# PBANKA_1331400 – conserved Plasmodium protein, unknown function in Plasmodium berghei

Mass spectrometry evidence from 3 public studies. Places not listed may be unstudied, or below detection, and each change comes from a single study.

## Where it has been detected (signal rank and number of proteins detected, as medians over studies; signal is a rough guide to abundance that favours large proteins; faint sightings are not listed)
• schizonts — #96 of 1800 (1 study)
• zygotes — #540 of 1200 (1 study)

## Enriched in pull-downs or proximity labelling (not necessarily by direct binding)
• mCherry-PP1c pull-down vs wild-type control pull-down, in anti-RFP pull-downs from Plasmodium berghei ANKA gametocytes: 6.4-fold (n=5)
• mCherry-PP1c pull-down vs wild-type control pull-down, in anti-RFP pull-downs from Plasmodium berghei ANKA schizonts: 5.5-fold (n=5)